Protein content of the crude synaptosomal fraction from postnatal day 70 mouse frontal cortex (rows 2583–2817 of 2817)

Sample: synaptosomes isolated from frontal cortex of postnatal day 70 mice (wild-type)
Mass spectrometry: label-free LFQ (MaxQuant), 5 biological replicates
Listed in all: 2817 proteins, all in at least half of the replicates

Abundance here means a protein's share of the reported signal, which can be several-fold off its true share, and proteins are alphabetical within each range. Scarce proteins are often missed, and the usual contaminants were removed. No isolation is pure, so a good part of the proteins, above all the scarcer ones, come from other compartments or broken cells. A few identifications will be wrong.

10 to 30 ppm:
Abcg2
Acp2
Acss2
Agps
Akt3
Anapc1
Aprt
Arvcf
Bcar1
Birc6
Btf3
Bub3
Cc2d1a
Ccdc51
Cdh6
Celsr2
Cetn2
Cfdp1
Clic1
Clpx
Cnot10
Cobl
Copg2
Crot
Csk
Ctnna1
Cxadr
Cyp51a1
Cyth3
Dcakd
Dcps
Ddc
Ddx17
Dhx29
Dhx30
Dkk3
Dnajc10
Drg1
Dtx3
Ecpas
Efnb1
Efnb3
Egfr
Eif2b4
Eipr1
Elavl3
Elp1
Eml4
Epb41
Erbin
Fads1
Fads2
Fam8a1
Fmnl1
Fubp1
G3bp1
Gfpt1
Glb1
Grm8
Hars2
Hcfc1
Hectd3
Hnrnpr
Hs2st1
Hspa13
Hspbp1
Ilf2
Impdh2
Insr
Khdrbs1
Lmnb1
Lrrc40
Lrrtm1
Metap1
Metap2
Mfsd6
Mindy1
Mon2
Mpdu1
Mri1
Mrpl11
Mrpl15
Mrpl19
Mrps31
Mtcl1
Mvb12b
Mycbp2
Myo1b
Nacad
Necab1
Nfx1
Nrp1
Nudt5
Nufip2
Pam
Pde4a
Pik3r1
Plin3
Ppat
Ppm1g
Psme2
Ptbp2
Ptprf
Qrsl1
Ranbp3
Rars2
Rasa1
Rasgrf1
Rasgrp2
Rbx1
Retreg3
Rpap3
Rps27l
RtcA
Sae1
Sco1
Sdk2
Sec23ip
Selenbp2/Selenbp1
Selenoo
Sestd1
Slc35a4
Spock1
Srp72
Srsf5
Sybu
Tars2
Thsd7a
Tkfc
Tpm4
Trim28
Trim46
Tubg1/Tubg2
Ufl1
Usp10
Usp31
Vgf
Vps26c
Vps39
Wbp11
Xpo5
Zc3h15
Zyg11b

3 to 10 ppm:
A0A0G2JEA5
Acap3
Akt1s1
Ankrd17
Anks1b
Anp32e
Anxa3
Apip
Arhgap5
Arhgef11
Ccar2
Cnot1
Coq3
Cspg4
Ctbp2
Dhx36
Dhx9
Dock7
Edc3
Edc4
Eftud2
Elp2
Fam117b
Fam13c
Fndc3a
Fnta
Frmd4a
Fubp3
Galnt2
Gcn1
Gm2a
H1-4
Hdac11
Islr2
Lss
Lyar
Marcksl1
Megf9
Mfn1
Minpp1
Mob1b/Mob1a
Mrpl20
Mrpl55
Msn
Myg1
Naa35
Niban2
Nmral1
Nrp2
Ogfod1
Ogfrl1
Omp
Osbpl9
Pafah1b3
Plrg1
Ppp4c
Prkra
Prrc2b
Psip1
Rbm14
Rbm39
Sec11a
Sephs1
Serpinh1
Skic8
Slc16a3
Snap23
Stmn2
Tbc1d13
Tbcd
Tbce
Tdrd3
Tmpo
Tnc
Tnpo1
Trrap
Ttc3
Tubgcp3
Vars2
Zc3h7b
Zfyve27

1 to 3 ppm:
Cad
Casp3
Cracd
Dcc
Flna
Igf2r
Itga6
Ptk7
Rem2
Scrib

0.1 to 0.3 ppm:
Mybbp1a